Title: Mouse liver proteome after long-acting glucagon analogue versus vehicle on chow diet

Lean chow-fed mice received a long-acting glucagon analogue or vehicle, and whole-liver proteins were compared by label-free mass spectrometry. Glucagon acts on hepatocytes through its Gs-coupled receptor and cAMP/PKA signalling. It promotes gluconeogenesis and amino acid catabolism and suppresses lipid synthesis.

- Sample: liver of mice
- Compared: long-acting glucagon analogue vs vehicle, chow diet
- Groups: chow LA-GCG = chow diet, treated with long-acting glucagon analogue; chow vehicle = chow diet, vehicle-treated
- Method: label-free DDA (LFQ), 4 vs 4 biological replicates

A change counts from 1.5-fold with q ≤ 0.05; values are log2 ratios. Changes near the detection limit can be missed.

Of 2682 proteins compared, 166 were higher and 199 lower in “chow LA-GCG” than in “chow vehicle”.

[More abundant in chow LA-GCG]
symbol	protein_id	description	log2_ratio
Cyp17a1	P27786	Steroid 17-alpha-hydroxylase/17,20 lyase	+5.5
Slc7a2	P18581	Cationic amino acid transporter 2	+5.0
Orm2	P07361	Alpha-1-acid glycoprotein 2	+3.7
Acmsd	Q8R519	2-amino-3-carboxymuconate-6-semialdehyde decarboxylase	+3.7
Agxt	O35423	Alanine--glyoxylate aminotransferase	+3.7
Tat	Q8QZR1	Tyrosine aminotransferase	+3.2
Etnppl	Q8BWU8	Ethanolamine-phosphate phospho-lyase	+3.0
Slc38a3	Q9DCP2	Sodium-coupled neutral amino acid transporter 3	+2.6
Oat	P29758	Ornithine aminotransferase, mitochondrial	+2.5
Etnk2	A7MCT6	Ethanolamine kinase 2	+2.5
Cth	Q8VCN5	Cystathionine gamma-lyase	+2.3
Nnmt	O55239	Nicotinamide N-methyltransferase	+2.2
Acsl4	Q9QUJ7	Long-chain-fatty-acid--CoA ligase 4	+2.1
Slc25a25	A2ASZ8	Mitochondrial adenyl nucleotide antiporter SLC25A25	+2.0
Hip1r	Q9JKY5	Huntingtin-interacting protein 1-related protein	+1.9
Itih2	Q61703	Inter-alpha-trypsin inhibitor heavy chain H2	+1.9
Serpina6	Q06770	Corticosteroid-binding globulin	+1.8
Pah	P16331	Phenylalanine-4-hydroxylase	+1.8
Got1	P05201	Aspartate aminotransferase, cytoplasmic	+1.8
Gas2	P11862	Growth arrest-specific protein 2	+1.8
Abcg8	Q9DBM0	ATP-binding cassette sub-family G member 8	+1.7
Adss1	P28650	Adenylosuccinate synthetase isozyme 1	+1.7
Aass	Q99K67	Alpha-aminoadipic semialdehyde synthase, mitochondrial	+1.7
Sorbs3	Q9R1Z8	Vinexin	+1.7
Sds	Q8VBT2	L-serine dehydratase/L-threonine deaminase	+1.7
Sdc1	P18828	Syndecan-1	+1.6
Mat1a	Q91X83	S-adenosylmethionine synthase isoform type-1	+1.5
Cyp39a1	Q9JKJ9	24-hydroxycholesterol 7-alpha-hydroxylase	+1.5
Gls2	Q571F8	Glutaminase liver isoform, mitochondrial	+1.4
Slc1a2	P43006	Excitatory amino acid transporter 2	+1.4
Sult1a1	P52840	Sulfotransferase 1A1	+1.4
Mrpl43	Q99N89	Large ribosomal subunit protein mL43	+1.4
Slc16a10	Q3U9N9	Monocarboxylate transporter 10	+1.4
Tagln	P37804	Transgelin	+1.3
Cbs	Q91WT9	Cystathionine beta-synthase	+1.3
Nipsnap2	O55126	Protein NipSnap homolog 2	+1.3
Cadm1	Q8R5M8	Cell adhesion molecule 1	+1.3
Asl	Q91YI0	Argininosuccinate lyase	+1.3
Cbr1	P48758	Carbonyl reductase [NADPH] 1	+1.3
Ogdh	Q60597	2-oxoglutarate dehydrogenase complex component E1	+1.2
Ftl1	P29391	Ferritin light chain 1	+1.2
Ca14	Q9WVT6	Carbonic anhydrase 14	+1.2
Slc25a22	Q9D6M3	Mitochondrial glutamate carrier 1	+1.2
Slc25a15	Q9WVD5	Mitochondrial ornithine transporter 1	+1.1
Sbf1	Q6ZPE2	Myotubularin-related protein 5	+1.1
Fh	P97807	Fumarate hydratase, mitochondrial	+1.1
Pck1	Q9Z2V4	Phosphoenolpyruvate carboxykinase, cytosolic [GTP]	+1.1
Atp1b1	P14094	Sodium/potassium-transporting ATPase subunit beta-1	+1.1
Enpp1	P06802	Ectonucleotide pyrophosphatase/phosphodiesterase family member 1	+1.1
Epb41l5	Q8BGS1	Band 4.1-like protein 5	+1.1
Ttc36	Q8VBW8	Tetratricopeptide repeat protein 36	+1.1
Ass1	P16460	Argininosuccinate synthase	+1.1
Uap1l1	Q3TW96	UDP-N-acetylhexosamine pyrophosphorylase-like protein 1	+1.0
Gpt2	Q8BGT5	Alanine aminotransferase 2	+1.0
Icam1	P13597	Intercellular adhesion molecule 1	+1.0
Hbs1l	Q69ZS7	HBS1-like protein	+1.0
Fbp1	Q9QXD6	Fructose-1,6-bisphosphatase 1	+1.0
Hspa9	P38647	Stress-70 protein, mitochondrial	+1.0
Hgd	O09173	Homogentisate 1,2-dioxygenase	+1.0
Nudt19	P11930	Acyl-coenzyme A diphosphatase NUDT19	+1.0
Enpp3	Q6DYE8	Ectonucleotide pyrophosphatase/phosphodiesterase family member 3	+1.0
Gnmt	Q9QXF8	Glycine N-methyltransferase	+1.0
Slc6a12	P31651	Sodium- and chloride-dependent betaine transporter	+1.0
Abcg5	Q99PE8	ATP-binding cassette sub-family G member 5	+1.0
Tmem120a	Q8C1E7	Transmembrane protein 120A	+1.0
Pacsin3	Q99JB8	Protein kinase C and casein kinase II substrate protein 3	+1.0
Agt	P11859	Angiotensinogen	+0.9
Myh10	Q61879	Myosin-10	+0.9
Itga5	P11688	Integrin alpha-5	+0.9
Mrps6	P58064	Small ribosomal subunit protein bS6m	+0.9
Cox20	Q9D7J4	Cytochrome c oxidase assembly protein COX20, mitochondrial	+0.9
Myo1d	Q5SYD0	Unconventional myosin-Id	+0.9
Htatip2	Q9Z2G9	Protein HTATIP2	+0.9
F11r	O88792	Junctional adhesion molecule A	+0.9
Hpd	P49429	4-hydroxyphenylpyruvate dioxygenase	+0.9
Mrps7	Q80X85	Small ribosomal subunit protein uS7m	+0.9
Baiap2l1	Q9DBJ3	BAR/IMD domain-containing adapter protein 2-like 1	+0.9
Gfm1	Q8K0D5	Elongation factor G, mitochondrial	+0.9
Tspan9	Q8BJU2	Tetraspanin-9	+0.9
Prodh	Q9WU79	Proline dehydrogenase 1, mitochondrial	+0.9
Bche	Q03311	Cholinesterase	+0.9
Aqp9	Q9JJJ3	Aquaporin-9	+0.9
Sod3	O09164	Extracellular superoxide dismutase [Cu-Zn]	+0.9
Rbbp7	Q60973	Histone-binding protein RBBP7	+0.9
Uox	P25688	Uricase	+0.9
Txn2	P97493	Thioredoxin, mitochondrial	+0.9
Ugt1a9/Ugt1a7	Q62452	UDP-glucuronosyltransferase 1A9	+0.9
Mrps26	Q80ZS3	Small ribosomal subunit protein mS26	+0.8
Acadsb	Q9DBL1	Short/branched chain specific acyl-CoA dehydrogenase, mitochondrial	+0.8
Arg1	Q61176	Arginase-1	+0.8
Dcn	P28654	Decorin	+0.8
Serpina1b	P22599	Alpha-1-antitrypsin 1-2	+0.8
Pmpcb	Q9CXT8	Mitochondrial-processing peptidase subunit beta	+0.8
Cask	O70589	Peripheral plasma membrane protein CASK	+0.8
Serpina1d	Q00897	Alpha-1-antitrypsin 1-4	+0.8
Ctsl	P06797	Procathepsin L	+0.8
Ttc38	A3KMP2	Tetratricopeptide repeat protein 38	+0.8
Scd1	P13516	Acyl-CoA desaturase 1	+0.8
Enpep	P16406	Glutamyl aminopeptidase	+0.8
Afmid	Q8K4H1	Kynurenine formamidase	+0.8
Fam162a	Q9D6U8	Protein FAM162A	+0.8
Paics	Q9DCL9	Bifunctional phosphoribosylaminoimidazole carboxylase/phosphoribosylaminoimidazole succinocarboxamide synthetase	+0.8
Yars2	Q8BYL4	Tyrosine--tRNA ligase, mitochondrial	+0.8
Dmd	P11531	Dystrophin	+0.8
Gpd1l	Q3ULJ0	Glycerol-3-phosphate dehydrogenase 1-like protein	+0.8
Etfrf1	Q91V16	Electron transfer flavoprotein regulatory factor 1	+0.8
Myo1b	P46735	Unconventional myosin-Ib	+0.8
Atp1a1	Q8VDN2	Sodium/potassium-transporting ATPase subunit alpha-1	+0.8
Rras2	P62071	Ras-related protein R-Ras2	+0.8
Dlg1	Q811D0	Disks large homolog 1	+0.8
Aldh1b1	Q9CZS1	Aldehyde dehydrogenase X, mitochondrial	+0.8
Grpel1	Q99LP6	GrpE protein homolog 1, mitochondrial	+0.7
Atp2b1	G5E829	Plasma membrane calcium-transporting ATPase 1	+0.7
Csrp2	P97314	Cysteine and glycine-rich protein 2	+0.7
Gpt	Q8QZR5	Alanine aminotransferase 1	+0.7
Mrpl15	Q9CPR5	Large ribosomal subunit protein uL15m	+0.7
Mrpl50	Q8VDT9	Large ribosomal subunit protein mL50	+0.7
Gstk1	Q9DCM2	Glutathione S-transferase kappa 1	+0.7
Chchd4	Q8VEA4	Mitochondrial intermembrane space import and assembly protein 40	+0.7
Slc3a2	P10852	Amino acid transporter heavy chain SLC3A2	+0.7
Alcam	Q61490	CD166 antigen	+0.7
Nags	Q8R4H7	N-acetylglutamate synthase, mitochondrial	+0.7
Gnai3	Q9DC51	Guanine nucleotide-binding protein G(i) subunit alpha-3	+0.7
Cobll1	Q3UMF0	Cordon-bleu protein-like 1	+0.7
Mrps17	Q9CQE3	Small ribosomal subunit protein uS17m	+0.7
Acox2	Q9QXD1	Peroxisomal acyl-coenzyme A oxidase 2	+0.7
Abat	P61922	4-aminobutyrate aminotransferase, mitochondrial	+0.7
Slc26a1	P58735	Sulfate anion transporter 1	+0.7
Aldob	Q91Y97	Fructose-bisphosphate aldolase B	+0.7
Sntb1	Q99L88	Beta-1-syntrophin	+0.7
Acp5	Q05117	Tartrate-resistant acid phosphatase type 5	+0.7
Gfm2	Q8R2Q4	Ribosome-releasing factor 2, mitochondrial	+0.7
Aldoa	P05064	Fructose-bisphosphate aldolase A	+0.7
Fth1	P09528	Ferritin heavy chain	+0.7
Arl3	Q9WUL7	ADP-ribosylation factor-like protein 3	+0.7
Bgn	P28653	Biglycan	+0.7
Mrps2	Q924T2	Small ribosomal subunit protein uS2m	+0.7
Mrps28	Q9CY16	Small ribosomal subunit protein bS1m	+0.7
Ptcd3	Q14C51	Small ribosomal subunit protein mS39	+0.7
Cps1	Q8C196	Carbamoyl-phosphate synthase [ammonia], mitochondrial	+0.7
Cnn3	Q9DAW9	Calponin-3	+0.7
Mipep	A6H611	Mitochondrial intermediate peptidase	+0.7
Ube2z	Q3UE37	Ubiquitin-conjugating enzyme E2 Z	+0.7
Hal	P35492	Histidine ammonia-lyase	+0.7
Epb42	P49222	Protein 4.2	+0.7
Mtif2	Q91YJ5	Translation initiation factor IF-2, mitochondrial	+0.6
Sco2	Q8VCL2	Protein SCO2 homolog, mitochondrial	+0.6
Chp1	P61022	Calcineurin B homologous protein 1	+0.6
Gpat4	Q8K2C8	Glycerol-3-phosphate acyltransferase 4	+0.6
Epb41	P48193	Protein 4.1	+0.6
Mrpl38	Q8K2M0	Large ribosomal subunit protein mL38	+0.6
Pir	Q9D711	Pirin	+0.6
Itih1	Q61702	Inter-alpha-trypsin inhibitor heavy chain H1	+0.6
Trap1	Q9CQN1	Heat shock protein 75 kDa, mitochondrial	+0.6
Mrps14	Q9CR88	Small ribosomal subunit protein uS14m	+0.6
Them4	Q3UUI3	Acyl-coenzyme A thioesterase THEM4	+0.6
Serpina1a/Serpina1c	P07758	Alpha-1-antitrypsin 1-1	+0.6
Sqor	Q9R112	Sulfide:quinone oxidoreductase, mitochondrial	+0.6
Idh2	P54071	Isocitrate dehydrogenase [NADP], mitochondrial	+0.6
Eva1a	Q91WM6	Protein eva-1 homolog A	+0.6
Mrps27	Q8BK72	Small ribosomal subunit protein mS27	+0.6
Mrpl23	O35972	Large ribosomal subunit protein uL23m	+0.6
Farp2	Q91VS8	FERM, ARHGEF and pleckstrin domain-containing protein 2	+0.6

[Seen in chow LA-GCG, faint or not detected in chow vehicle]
gene	accession	protein_name	replicates_detected
Slc38a4	Q8R1S9	Sodium-coupled neutral amino acid transporter 4	4/4
Psph	Q99LS3	Phosphoserine phosphatase	4/4
Slc38a2	Q8CFE6	Sodium-coupled neutral amino acid symporter 2	4/4

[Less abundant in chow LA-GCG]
gene	protein_id	protein_name	log2_ratio
Ces2c	Q91WG0	Acylcarnitine hydrolase	-4.7
Cyp2c54	Q6XVG2	Cytochrome P450 2C54	-4.0
Aacs	Q9D2R0	Acetoacetyl-CoA synthetase	-3.6
Cyp2c50	Q91X77	Cytochrome P450 2C50	-3.6
Cyp2c37	P56654	Cytochrome P450 2C37	-3.6
Slco1a1	Q9QXZ6	Solute carrier organic anion transporter family member 1A1	-3.4
Mup6/Mup11/Mup18	P02762	Major urinary protein 6	-3.0
Ces1	Q8VCC2	Liver carboxylesterase 1	-2.8
Ces2e	Q8BK48	Pyrethroid hydrolase Ces2e	-2.7
Sult2a8	Q8BGL3	Sulfotransferase 2A8	-2.5
Hsd17b2	P51658	Estradiol 17-beta-dehydrogenase 2	-2.5
Ces3b	Q8VCU1	Carboxylesterase 3B	-2.5
Acacb	E9Q4Z2	Acetyl-CoA carboxylase 2	-2.4
Nsdhl	Q9R1J0	Sterol-4-alpha-carboxylate 3-dehydrogenase, decarboxylating	-2.3
Cyp4a12a	Q91WL5	Cytochrome P450 4A12A	-2.3
Cyp51a1	Q8K0C4	Lanosterol 14-alpha demethylase	-2.3
Pfkfb1	P70266	6-phosphofructo-2-kinase/fructose-2,6-bisphosphatase 1	-2.3
Cyp2f2	P33267	Cytochrome P450 2F2	-2.2
Cyp2a12	P56593	Cytochrome P450 2A12	-2.2
Mup2	P11589	Major urinary protein 2	-2.2
Glul	P15105	Glutamine synthetase	-2.1
Cyp2c23	E9Q5K4	Cytochrome P450 2C44	-2.1
Adh4	Q9QYY9	All-trans-retinol dehydrogenase [NAD(+)] ADH4	-2.1
Cyp8b1	O88962	7-alpha-hydroxycholest-4-en-3-one 12-alpha-hydroxylase	-2.1
Mtfr1l	Q9CWE0	Mitochondrial fission regulator 1-like	-2.1
Slc2a2	P14246	Solute carrier family 2, facilitated glucose transporter member 2	-2.1
Fabp2	P55050	Fatty acid-binding protein, intestinal	-2.0
Ces3a	Q63880	Carboxylesterase 3A	-2.0
Paqr9	Q6TCG2	Membrane progesterone receptor epsilon	-2.0
Ugt3a1	Q3UP75	UDP-glucuronosyltransferase 3A1	-2.0
Rgn	Q64374	Regucalcin	-1.9
Mup20	Q5FW60	Major urinary protein 20	-1.9
Pklr	P53657	Pyruvate kinase PKLR	-1.9
Aox3	G3X982	Aldehyde oxidase 3	-1.8
Ca3	P16015	Carbonic anhydrase 3	-1.8
Cyp2e1	Q05421	Cytochrome P450 2E1	-1.8
Cyp2c70	Q91W64	Cytochrome P450 2C70	-1.8
Ces2a	Q8QZR3	Pyrethroid hydrolase Ces2a	-1.8
Cyp7b1	Q60991	Cytochrome P450 7B1	-1.7
Cyp2c29	Q64458	Cytochrome P450 2C29	-1.6
Cmah	Q61419	Cytidine monophosphate-N-acetylneuraminic acid hydroxylase	-1.6
Mup3	P04939	Major urinary protein 3	-1.6
C8a	Q8K182	Complement component C8 alpha chain	-1.6
Hpgd	Q8VCC1	15-hydroxyprostaglandin dehydrogenase [NAD(+)]	-1.6
Gbe1	Q9D6Y9	1,4-alpha-glucan-branching enzyme	-1.6
Fabp1	P12710	Fatty acid-binding protein, liver	-1.5
Serpina3n	Q91WP6	Serine protease inhibitor A3N	-1.5
Abcg2	Q7TMS5	Broad substrate specificity ATP-binding cassette transporter ABCG2	-1.5
Inmt	P40936	Indolethylamine N-methyltransferase	-1.5
Gale	Q8R059	UDP-glucose 4-epimerase	-1.5
Comt	O88587	Catechol O-methyltransferase	-1.5
Sult1b1	Q9QWG7	Sulfotransferase 1B1	-1.5
Cyp4a10	O88833	Cytochrome P450 4A10	-1.4
Cyp2c40	P56657	Cytochrome P450 2C40	-1.4
Hmgcs1	Q8JZK9	Hydroxymethylglutaryl-CoA synthase, cytoplasmic	-1.4
Iigp1	Q9QZ85	Interferon-inducible GTPase 1	-1.4
Ces1d	Q8VCT4	Carboxylesterase 1D	-1.3
Tm7sf2	Q71KT5	Delta(14)-sterol reductase TM7SF2	-1.3
Fdps	Q920E5	Farnesyl pyrophosphate synthase	-1.3
Cyp2d9	P11714	Cytochrome P450 2D9	-1.3
Idi1	P58044	Isopentenyl-diphosphate Delta-isomerase 1	-1.3
Ugt1a1	Q63886	UDP-glucuronosyltransferase 1A1	-1.2
Aldh3a2	P47740	Aldehyde dehydrogenase family 3 member A2	-1.2
C8g	Q8VCG4	Complement component C8 gamma chain	-1.2
Acaca	Q5SWU9	Acetyl-CoA carboxylase 1	-1.2
Mvk	Q9R008	Mevalonate kinase	-1.2
Mgll	O35678	Monoglyceride lipase	-1.2
Ermp1	Q3UVK0	Endoplasmic reticulum metallopeptidase 1	-1.1
Agpat3	Q9D517	1-acyl-sn-glycerol-3-phosphate acyltransferase gamma	-1.1
Me1	P06801	NADP-dependent malic enzyme	-1.1
Gstt2	Q61133	Glutathione S-transferase theta-2	-1.1
Nudt7	Q99P30	Peroxisomal coenzyme A diphosphatase NUDT7	-1.1
Dpys	Q9EQF5	Dihydropyrimidinase	-1.1
Aldh1a1	P24549	Aldehyde dehydrogenase 1A1	-1.1
Pctp	P53808	Phosphatidylcholine transfer protein	-1.1
Fabp5	Q05816	Fatty acid-binding protein 5	-1.1
Hsd3b3/Hsd3b6	P26150	3 beta-hydroxysteroid dehydrogenase/Delta 5-->4-isomerase type 3	-1.1
Ugt3a2	Q8JZZ0	UDP-glucuronosyltransferase 3A2	-1.1
Grhpr	Q91Z53	Glyoxylate reductase/hydroxypyruvate reductase	-1.1
Gstm3	P19639	Glutathione S-transferase Mu 3	-1.1
Prkar1a	Q9DBC7	cAMP-dependent protein kinase type I-alpha regulatory subunit	-1.1
Aldh1a7	O35945	Aldehyde dehydrogenase, cytosolic 1	-1.1
Cyp4a14	O35728	Cytochrome P450 4A14	-1.1
Mug1	P28665	Murinoglobulin-1	-1.1
Gm4952	Q5FW57	Glycine N-acyltransferase-like protein	-1.0
Q91V76	Q91V76	Ester hydrolase C11orf54 homolog	-1.0
Pygl	Q9ET01	Glycogen phosphorylase, liver form	-1.0
Apoa1	Q00623	Apolipoprotein A-I	-1.0
Hsd17b11	Q9EQ06	Estradiol 17-beta-dehydrogenase 11	-1.0
Dbi	P31786	Acyl-CoA-binding protein	-1.0
Erg28	Q9ERY9	Ergosterol biosynthetic protein 28 homolog	-1.0
Hsd3b5	Q61694	NADPH-dependent 3-keto-steroid reductase Hsd3b5	-1.0
Acot1	O55137	Acyl-coenzyme A thioesterase 1	-1.0
Slco1b2	Q9JJL3	Solute carrier organic anion transporter family member 1B2	-1.0
Acss2	Q9QXG4	Acetyl-coenzyme A synthetase, cytoplasmic	-1.0
Cyp2j5	O54749	Cytochrome P450 2J5	-1.0
Pcyox1	Q9CQF9	Prenylcysteine oxidase 1	-1.0
Cyp27a1	Q9DBG1	Sterol 26-hydroxylase, mitochondrial	-1.0
Hnmt	Q91VF2	Histamine N-methyltransferase	-1.0
Keg1	Q9DCY0	Glycine N-acyltransferase-like protein Keg1	-0.9
Pgrmc1	O55022	Membrane-associated progesterone receptor component 1	-0.9
Fasn	P19096	Fatty acid synthase	-0.9
Selenbp2	Q63836	Selenium-binding protein 2	-0.9
Tkfc	Q8VC30	Triokinase/FMN cyclase	-0.9
Cpox	P36552	Oxygen-dependent coproporphyrinogen-III oxidase, mitochondrial	-0.9
Hsd17b7	O88736	3-keto-steroid reductase/17-beta-hydroxysteroid dehydrogenase 7	-0.9
Hsd3b7	Q9EQC1	3 beta-hydroxysteroid dehydrogenase type 7	-0.9
Tpmt	O55060	Thiopurine S-methyltransferase	-0.9
Eif2b2	Q99LD9	Translation initiation factor eIF2B subunit beta	-0.9
Bhmt	O35490	Betaine--homocysteine S-methyltransferase 1	-0.8
Crot	Q9DC50	Peroxisomal carnitine O-octanoyltransferase	-0.8
Stbd1	Q8C7E7	Starch-binding domain-containing protein 1	-0.8
Fdx1	P46656	Adrenodoxin, mitochondrial	-0.8
Bbox1	Q924Y0	Gamma-butyrobetaine dioxygenase	-0.8
Golim4	Q8BXA1	Golgi integral membrane protein 4	-0.8
Pygb	Q8CI94	Glycogen phosphorylase, brain form	-0.8
Alad	P10518	Delta-aminolevulinic acid dehydratase	-0.8
Tpp2	Q64514	Tripeptidyl-peptidase 2	-0.8
Copg2	Q9QXK3	Coatomer subunit gamma-2	-0.8
Gstt1	Q64471	Glutathione S-transferase theta-1	-0.8
Apoa2	P09813	Apolipoprotein A-II	-0.8
Aox1	O54754	Aldehyde oxidase 1	-0.8
Cyp3a13	Q64464	Cytochrome P450 3A13	-0.8
Slc27a2	O35488	Long-chain fatty acid transport protein 2	-0.8
Nceh1	Q8BLF1	Neutral cholesterol ester hydrolase 1	-0.8
Adpgk	Q8VDL4	ADP-dependent glucokinase	-0.7
Asgr2	P24721	Asialoglycoprotein receptor 2	-0.7
Cyb5r3	Q9DCN2	NADH-cytochrome b5 reductase 3	-0.7
Glo1	Q9CPU0	Lactoylglutathione lyase	-0.7
Gcn1	E9PVA8	Stalled ribosome sensor GCN1	-0.7
Cyp1a2	P00186	Cytochrome P450 1A2	-0.7
Cndp2	Q9D1A2	Cytosolic non-specific dipeptidase	-0.7
Scarb1	Q61009	Scavenger receptor class B member 1	-0.7
Dhx29	Q6PGC1	ATP-dependent RNA helicase DHX29	-0.7
Fam98a	Q3TJZ6	Protein FAM98A	-0.7
Nucb1	Q02819	Nucleobindin-1	-0.7
Aldh9a1	Q9JLJ2	4-trimethylaminobutyraldehyde dehydrogenase	-0.7
Egfr	Q01279	Epidermal growth factor receptor	-0.7
Tymp	Q99N42	Thymidine phosphorylase	-0.7
Slc33a1	Q99J27	Acetyl-coenzyme A transporter 1	-0.7
Tars1	Q9D0R2	Threonine--tRNA ligase 1, cytoplasmic	-0.7
Ces1e	Q64176	Carboxylesterase 1E	-0.7
Nat8f1	Q9JIZ0	N-acetyltransferase 8F1	-0.7
Dhcr7	O88455	7-dehydrocholesterol reductase	-0.7
Echdc1	Q9D9V3	Ethylmalonyl-CoA decarboxylase	-0.7
Glrx	Q9QUH0	Glutaredoxin-1	-0.7
Ugt1a6	Q64435	UDP-glucuronosyltransferase 1A6	-0.7
Casp8	O89110	Caspase-8	-0.7
Ubxn4	Q8VCH8	UBX domain-containing protein 4	-0.7
Sigmar1	O55242	Sigma non-opioid intracellular receptor 1	-0.7
Entpd5	Q9WUZ9	Ectonucleoside triphosphate diphosphohydrolase 5	-0.7
Eif4a2	P10630	Eukaryotic initiation factor 4A-II	-0.7
Gmppb	Q8BTZ7	Mannose-1-phosphate guanylyltransferase catalytic subunit beta	-0.7
Rrbp1	Q99PL5	Ribosome-binding protein 1	-0.7
Lsm8	Q6ZWM4	U6 snRNA-associated Sm-like protein LSm8	-0.7
Mttp	O08601	Microsomal triglyceride transfer protein large subunit	-0.7
Ero1b	Q8R2E9	ERO1-like protein beta	-0.7
Hsd17b12	O70503	Very-long-chain 3-oxoacyl-CoA reductase	-0.7
Hao1	Q9WU19	2-Hydroxyacid oxidase 1	-0.7
Gosr2	O35166	Golgi SNAP receptor complex member 2	-0.7
Khk	P97328	Ketohexokinase	-0.7
Akr1c6	P70694	Estradiol 17 beta-dehydrogenase 5	-0.7
Srm	Q64674	Spermidine synthase	-0.6
Gjb1	P28230	Gap junction beta-1 protein	-0.6
Aadac	Q99PG0	Arylacetamide deacetylase	-0.6
Cyp2a5	P20852	Cytochrome P450 2A5	-0.6
Eppk1	Q8R0W0	Epiplakin	-0.6
Ppcs	Q8VDG5	Phosphopantothenate--cysteine ligase	-0.6
Ptrh2	Q8R2Y8	Peptidyl-tRNA hydrolase 2, mitochondrial	-0.6
Aco1	P28271	Cytoplasmic aconitate hydratase	-0.6
Cyp2d26	Q8CIM7	Cytochrome P450 2D26	-0.6
Lpcat3	Q91V01	Lysophospholipid acyltransferase 5	-0.6
Ido2	Q8R0V5	Indoleamine 2,3-dioxygenase 2	-0.6
Rbpms	Q9WVB0	RNA-binding protein with multiple splicing	-0.6
Lman1	Q9D0F3	Protein ERGIC-53	-0.6
Pgp	Q8CHP8	Glycerol-3-phosphate phosphatase	-0.6
Tmem33	Q9CR67	Transmembrane protein 33	-0.6
Ergic1	Q9DC16	Endoplasmic reticulum-Golgi intermediate compartment protein 1	-0.6
Sec14l2	Q99J08	SEC14-like protein 2	-0.6
Pgrmc2	Q80UU9	Membrane-associated progesterone receptor component 2	-0.6
Pbld1	Q9DCG6	Phenazine biosynthesis-like domain-containing protein 1	-0.6
Hykk	Q5U5V2	Hydroxylysine kinase	-0.6
Gulo	P58710	L-gulonolactone oxidase	-0.6
Apip	Q9WVQ5	Methylthioribulose-1-phosphate dehydratase	-0.6
Spcs3	Q6ZWQ7	Signal peptidase complex subunit 3	-0.6

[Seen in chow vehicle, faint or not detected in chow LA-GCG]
gene	accession	protein_name	replicates_detected
Mup17	B5X0G2	Major urinary protein 17	4/4
Thrsp	Q62264	Thyroid hormone-inducible hepatic protein	4/4
Cyp3a11	Q64459	Cytochrome P450 3A11	4/4
Tm9sf1	Q9DBU0	Transmembrane 9 superfamily member 1	4/4
Saa4	P31532	Serum amyloid A-4 protein	4/4
Vnn1	Q9Z0K8	Pantetheinase	4/4
Zbtb20	Q8K0L9	Zinc finger and BTB domain-containing protein 20	4/4
Gnaq	P21279	Guanine nucleotide-binding protein G(q) subunit alpha	4/4
Psmf1	Q8BHL8	Proteasome inhibitor PI31 subunit	4/4
Cyp7a1	Q64505	Cytochrome P450 7A1	4/4
Larp4	Q8BWW4	La-related protein 4	4/4
Phkb	Q7TSH2	Phosphorylase b kinase regulatory subunit beta	4/4
Polr2e	Q80UW8	DNA-directed RNA polymerases I, II, and III subunit RPABC1	4/4
Clec2d/Clec2g	Q91V08	C-type lectin domain family 2 member D	4/4

Raised proteins are dominated by amino acid breakdown and transport: Tat, Agxt, Oat, Pah, Sds, Gls2, Cth, Slc7a2 and Slc38a3, together with the gluconeogenic enzyme Pck1. Lowered proteins include many Cyp2c enzymes and carboxylesterases, the lipogenic Acacb and Thrsp, cholesterol-synthesis enzymes such as Cyp51a1 and Nsdhl, and Cyp7a1. Major urinary proteins also fall.